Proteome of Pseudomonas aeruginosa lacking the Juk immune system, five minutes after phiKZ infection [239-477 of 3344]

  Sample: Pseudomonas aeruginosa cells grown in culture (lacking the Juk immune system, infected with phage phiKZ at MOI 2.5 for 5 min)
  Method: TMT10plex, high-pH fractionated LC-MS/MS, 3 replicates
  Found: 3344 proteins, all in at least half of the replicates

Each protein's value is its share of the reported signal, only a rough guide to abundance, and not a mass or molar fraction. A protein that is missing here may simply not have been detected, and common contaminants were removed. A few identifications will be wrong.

gene,description,share (ppm)
tyrS2,Tyrosine--tRNA ligase 2,740
rpmF,Large ribosomal subunit protein bL32,730
lpxC,UDP-3-O-acyl-N-acetylglucosamine deacetylase,730
accB,Biotin carboxyl carrier protein of acetyl-CoA carboxylase,730
fadB,Fatty acid oxidation complex subunit alpha,730
rpmI,Large ribosomal subunit protein bL35,730
purC,Phosphoribosylaminoimidazole-succinocarboxamide synthase,720
pilJ,Protein PilJ,720
dnaJ,Chaperone protein DnaJ,720
mexB,Multidrug resistance protein MexB,710
gltX,Glutamate--tRNA ligase,710
azu,Azurin,710
yidC,Membrane protein insertase YidC,700
PA0459,Probable ClpA/B protease ATP binding subunit,690
atpG,ATP synthase gamma chain,690
mqo1,Probable malate:quinone oxidoreductase 1,690
prlC,Oligopeptidase A,690
dksA,RNA polymerase-binding transcription factor DksA,680
hflC,Protein HflC,680
PA4686,Chromosome partitioning protein ParA,670
bamD,Outer membrane protein assembly factor BamD,660
PA5146,AsmA domain-containing protein,660
nuoF,NADH-quinone oxidoreductase subunit F,650
rpmJ,Large ribosomal subunit protein bL36A,650
opgG,Glucans biosynthesis protein G,650
nusG,Transcription termination/antitermination protein NusG,640
Q8SCP8,PHIKZ264,640
oprM,Outer membrane protein OprM,630
pgk,Phosphoglycerate kinase,630
PA3286,Beta-ketodecanoyl-[acyl-carrier-protein] synthase,630
dacC,Serine-type D-Ala-D-Ala carboxypeptidase,620
greA,Transcription elongation factor GreA,620
PA4701,APH domain-containing protein,620
ftsA,Cell division protein FtsA,620
aotJ,L-arginine-binding protein,610
suhB,Nus factor SuhB,610
PA1342,L-glutamate/L-aspartate-binding protein,600
thrC,Threonine synthase,600
PA0317,FAD-binding PCMH-type domain-containing protein,600
ychF,Ribosome-binding ATPase YchF,600
mucD,Periplasmic serine endoprotease DegP-like,600
polA,DNA polymerase I,590
recA,Protein RecA,580
ccoO1,"Cytochrome c oxidase, cbb3-type, CcoO subunit",580
rapA,RNA polymerase-associated protein RapA,580
PA4430,Cytochrome b,580
lptE,LPS-assembly lipoprotein LptE,580
tolB,Tol-Pal system protein TolB,580
gcd,Glucose dehydrogenase,570
PA4489,Alpha-2-macroglobulin homolog,570
mqo2,Probable malate:quinone oxidoreductase 2,570
aruC,Succinylornithine transaminase/acetylornithine aminotransferase,570
gatA,Glutamyl-tRNA(Gln) amidotransferase subunit A,570
PA0506,Probable acyl-CoA dehydrogenase,570
pepN,Aminopeptidase N,570
prfC,Peptide chain release factor 3,560
wbpI,"UDP-2,3-diacetamido-2,3-dideoxy-D-glucuronate 2-epimerase",560
PA4974,Probable outer membrane protein,560
PA5335,YicC family protein,560
PA4372,Peptidase_M75 domain-containing protein,560
speC,Ornithine decarboxylase,560
PA0962,Probable dna-binding stress protein,550
fabA,3-hydroxydecanoyl-[acyl-carrier-protein] dehydratase,550
serA,D-3-phosphoglycerate dehydrogenase,550
hscA,Chaperone protein HscA homolog,550
PA1791,PHB domain-containing protein,550
ppiB,Peptidyl-prolyl cis-trans isomerase,540
adhC,S-(hydroxymethyl)glutathione dehydrogenase,540
purM,Phosphoribosylformylglycinamidine cyclo-ligase,540
PA0588,AAA_PrkA domain-containing protein,540
PA0423,UPF0312 protein PA0423,540
atpC,ATP synthase epsilon chain,530
nuoC,NADH-quinone oxidoreductase subunit C/D,530
dapA,4-hydroxy-tetrahydrodipicolinate synthase,530
fpr,Ferredoxin--NADP reductase,520
pheS,Phenylalanine--tRNA ligase alpha subunit,520
braC,"Leucine-, isoleucine-, valine-, threonine-, and alanine-binding protein",520
argH,Argininosuccinate lyase,520
thiG,Thiazole synthase,520
rdgC,Recombination-associated protein RdgC,520
purF,Amidophosphoribosyltransferase,520
surA,Chaperone SurA,510
ilvI,Acetolactate synthase,510
cysP,Thiosulfate-binding protein,510
fadD1,Long-chain-fatty-acid--CoA ligase,510
fimV,Motility hub protein FimV,510
kdsA,2-dehydro-3-deoxyphosphooctonate aldolase,510
PA4061,Probable thioredoxin,510
fleQ,Transcriptional regulator FleQ,510
lptH,Lipopolysaccharide export system protein LptH,500
PA5312,Probable aldehyde dehydrogenase,500
glcB,Malate synthase G,500
dnaA,Chromosomal replication initiator protein DnaA,500
PA4636,PlsC domain-containing protein,490
clpV1,AAA+ ATPase ClpV1,490
secY,Protein translocase subunit SecY,490
phaF,Polyhydroxyalkanoate synthesis protein PhaF,490
dapB,4-hydroxy-tetrahydrodipicolinate reductase,490
PA5435,Probable transcarboxylase subunit,480
PA4426,Phospholipid-binding protein,480
hldE,Bifunctional protein HldE,480
chpA,Histidine kinase,480
spuC,Putrescine--pyruvate aminotransferase,480
yajC,Sec translocon accessory complex subunit YajC,470
Q8SCX4,dTMP kinase,470
spdH,"Spermidine dehydrogenase, SpdH",460
obg,GTPase Obg,460
parC,DNA topoisomerase 4 subunit A,460
lldD,L-lactate dehydrogenase,460
PA1159,Probable cold-shock protein,460
PA5178,Peptidoglycan-binding protein LysM,460
PA4772,Probable ferredoxin,460
ilvE,Branched-chain-amino-acid aminotransferase,460
ribH,"6,7-dimethyl-8-ribityllumazine synthase",450
chiC,Chitinase,450
PA5436,Biotin carboxylase,450
glmS,Glutamine--fructose-6-phosphate aminotransferase [isomerizing],450
glpD,Glycerol-3-phosphate dehydrogenase,450
phhC,Aromatic-amino-acid aminotransferase,450
ilvD,Dihydroxy-acid dehydratase,450
tssB1,Type VI secretion system sheath protein TssB1,450
carA,Carbamoyl phosphate synthase small chain,440
dadA1,D-amino acid dehydrogenase 1,440
PA4576,Endopeptidase La,440
prc,Periplasmic tail-specific protease,440
dapD,"2,3,4,5-tetrahydropyridine-2,6-dicarboxylate N-succinyltransferase",440
fabD,Malonyl CoA-acyl carrier protein transacylase,440
fbp,"Fructose-1,6-bisphosphatase class 1",440
purD,Phosphoribosylamine--glycine ligase,430
mutS,DNA mismatch repair protein MutS,430
PA5339,RidA family protein,430
fabZ,3-hydroxyacyl-[acyl-carrier-protein] dehydratase FabZ,430
serS,Serine--tRNA ligase,430
ispG,4-hydroxy-3-methylbut-2-en-1-yl diphosphate synthase (flavodoxin),430
Q8SDE0,PHIKZ022,420
hisS,Histidine--tRNA ligase,420
PA0421,Amino_oxidase domain-containing protein,420
PA2044,Cysteine protease,420
gcdH,Glutaryl-CoA dehydrogenase,420
PA4632,Peptidase_M48 domain-containing protein,420
clpA,ATP-binding protease component ClpA,420
PA4441,DUF1043 domain-containing protein,420
PA1533,Nucleoid-associated protein PA1533,420
metF,Methylenetetrahydrofolate reductase,420
prs,Ribose-phosphate pyrophosphokinase,410
PA3349,Probable chemotaxis protein,410
PA3731,Phage shock protein A,410
zapE,Cell division protein ZapE,410
proA,Gamma-glutamyl phosphate reductase,410
PA1011,Outer membrane protein assembly factor BamC,410
argC,N-acetyl-gamma-glutamyl-phosphate reductase,400
clpP1,ATP-dependent Clp protease proteolytic subunit 1,400
gpmI,"2,3-bisphosphoglycerate-independent phosphoglycerate mutase",400
Q8SCM8,PHIKZ284,400
rmlA,Glucose-1-phosphate thymidylyltransferase,400
PA4899,Probable aldehyde dehydrogenase,400
cpoB,Cell division coordinator CpoB,400
ligA,DNA ligase,400
pilF,Type IV pilus assembly protein PilF,400
PA4874,Phosphate starvation-inducible protein PsiF,400
hom,Homoserine dehydrogenase,390
atoB,Acetyl-CoA acetyltransferase,390
lolA,Outer-membrane lipoprotein carrier protein,390
PA3716,WG repeat-containing protein,390
upp,Uracil phosphoribosyltransferase,390
map,Methionine aminopeptidase,390
PA5134,Probable carboxyl-terminal protease,390
Q8SD65,PHIKZ097,390
PA0102,Carbonic anhydrase,390
algC,Phosphomannomutase/phosphoglucomutase,390
edd,Phosphogluconate dehydratase,390
speA,Biosynthetic arginine decarboxylase,390
cysS,Cysteine--tRNA ligase,390
nuoB,NADH-quinone oxidoreductase subunit B,390
PA4960,Phosphoserine phosphatase,390
secB,Protein-export protein SecB,390
pcnB,Poly(A) polymerase I,380
cysNC,Bifunctional enzyme CysN/CysC,380
tyrS1,Tyrosine--tRNA ligase 1,380
rhlB,ATP-dependent RNA helicase RhlB,380
PA3533,Glutaredoxin,380
glnK,Nitrogen regulatory protein P-II 2,380
purU1,Formyltetrahydrofolate deformylase,380
pchE,Pyochelin synthetase PchE,370
ahpF,Alkyl hydroperoxide reductase subunit F,370
PA0604,Probable binding protein component of ABC transporter,370
hemB,Delta-aminolevulinic acid dehydratase,370
PA5505,Probable TonB-dependent receptor,370
uvrD,DNA helicase,370
acsA1,Acetyl-coenzyme A synthetase 1,360
asd,Aspartate-semialdehyde dehydrogenase,360
rbfA,Ribosome-binding factor A,360
tssC1,Type VI secretion system sheath protein TssC1,360
metZ,O-succinylhomoserine sulfhydrylase,360
wbpB,UDP-N-acetyl-2-amino-2-deoxy-D-glucuronate oxidase,360
PA0371,Peptidase M16,360
tpx,Thiol peroxidase,360
PA2800,VacJ family lipoprotein,360
ilvA1,L-threonine dehydratase,360
lptF,"Lipotoxon F, LptF",360
fklB,Peptidyl-prolyl cis-trans isomerase,350
prfB,Peptide chain release factor 2,350
metH,Methionine synthase,350
pyrH,Uridylate kinase,350
hisD,Histidinol dehydrogenase,350
pmpR,Transcriptional regulatory protein PmpR,350
miaB,tRNA-2-methylthio-N(6)-dimethylallyladenosine synthase,340
PA1069,TPR_REGION domain-containing protein,340
pheA,Bifunctional chorismate mutase/prephenate dehydratase,340
hemL,"Glutamate-1-semialdehyde 2,1-aminomutase",340
PA3466,Probable ATP-dependent RNA helicase,340
PA5217,Probable binding protein component of ABC iron transporter PA5217,340
bioB,Biotin synthase,340
PA2650,Methyltransf_11 domain-containing protein,340
PA4352,Universal stress protein,330
cysI,Sulfite reductase,330
PA0045,Curli production assembly/transport component CsgG,330
aroB,3-dehydroquinate synthase,330
PA3297,Probable ATP-dependent helicase,330
Q8SCU6,PHIKZ216,330
PA1964,Probable ATP-binding component of ABC transporter,330
PA4644,"Cupin fold metalloprotein, WbuC family",330
PA4735,DUF748 domain-containing protein,330
spoOJ,Probable chromosome-partitioning protein ParB,320
PA4036,Histidine kinase,320
selD,"Selenide, water dikinase",320
lpxA,Acyl-[acyl-carrier-protein]--UDP-N-acetylglucosamine O-acyltransferase,320
PA4453,Toluene tolerance protein,320
rlmL,Ribosomal RNA large subunit methyltransferase K/L,320
atpE,ATP synthase subunit c,320
PA4495,DUF541 domain-containing protein,320
nqrA,Na(+)-translocating NADH-quinone reductase subunit A,320
arcC,Carbamate kinase,320
ansB,Glutaminase-asparaginase,320
PA3190,Probable binding protein component of ABC sugar transporter,320
fabF1,3-oxoacyl-[acyl-carrier-protein] synthase 2,320
prpC,Citrate synthase,310
aer,Methyl-accepting chemotaxis protein Aer,310
ctpM,Methyl-accepting chemotaxis protein CtpM,310